# Pseudomonas aeruginosa HTH-type transcriptional regulatory protein TyrR (phhR) [Q9I572]

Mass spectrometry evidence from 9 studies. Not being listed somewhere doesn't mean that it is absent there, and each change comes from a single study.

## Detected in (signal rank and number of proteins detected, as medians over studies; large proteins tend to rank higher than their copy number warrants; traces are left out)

- cultured cells (Pseudomonas aeruginosa with Pseudomonas phage WCHPA-P1) — no. 870 of 3400 (1 study)
- cultured cells — no. 1800 of 3500 (8 studies, middle half 1700 to 1900)
- cultured cells (Pseudomonas aeruginosa with Pseudomonas phage phiKZ) — no. 2000 of 3300 (1 study)